# rps18, 40S ribosomal protein S18 in Xenopus tropicalis

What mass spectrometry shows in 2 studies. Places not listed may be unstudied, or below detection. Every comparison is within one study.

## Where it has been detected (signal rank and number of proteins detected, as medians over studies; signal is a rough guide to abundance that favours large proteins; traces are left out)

- embryo	#190 of 1900 (1 study)
- toe tip with claw	#240 of 2100 (1 study)
- toe tip	#280 of 2300 (1 study)
- back skin	#470 of 2100 (1 study)

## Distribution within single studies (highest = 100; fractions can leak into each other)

- toe tip with claw 100, toe tip 65, back skin 31

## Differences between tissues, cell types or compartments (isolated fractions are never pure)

- clawed inner toe tips vs back skin — Xenopus tropicalis — 3.1-fold higher (n=3)